== Polar metabolites in serum of untreated adult zebrafish ==

Blood was collected from adult zebrafish kept in autoclaved facility water by cutting off the tail and briefly spinning the fish so blood drained from the wound; the clotted blood was centrifuged to obtain serum. A targeted panel of polar metabolites was measured by HILIC mass spectrometry in positive ion mode.

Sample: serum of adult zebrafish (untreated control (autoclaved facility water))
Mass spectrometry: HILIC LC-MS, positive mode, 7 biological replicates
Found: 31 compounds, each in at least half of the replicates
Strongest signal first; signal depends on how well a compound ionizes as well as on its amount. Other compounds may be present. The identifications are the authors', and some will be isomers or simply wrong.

rank	compound
1	Creatine
2	Betaine
3	Carnitine
4	Homoserine
5	CAR 2:0
6	Citrulline
7	Deoxycarnitine
8	Inosine
9	1-Methylhistidine
10	3-Methylhistidine
11	Hypoxanthine
12	N6,N6,N6-Trimethyllysine
13	Creatinine
14	Hexanoic acid
15	Phosphocreatine
16	Phosphocholine
17	Guanosine
18	4-Aminobenzoic acid
19	Trigonelline
20	Cytidine
21	N-Acetylglucosamine
22	Pyridoxal
23	Adenosine
24	Guanine
25	Adenine
26	2-Aminoadipic acid
27	4-Guanidinobutanoic acid
28	Cystathionine
29	Guanidinoacetic acid
30	Urocanic acid
31	Ureidopropionic acid

Creatine, betaine and carnitine lead this profile, followed by homoserine, acetylcarnitine and deoxycarnitine, the precursor of carnitine. Because blood was drawn from a cut through the tail and its muscle, muscle-derived metabolites such as creatine and phosphocreatine may be partly carried over from the wound. Only a limited targeted panel was measured, so many serum metabolites are not represented.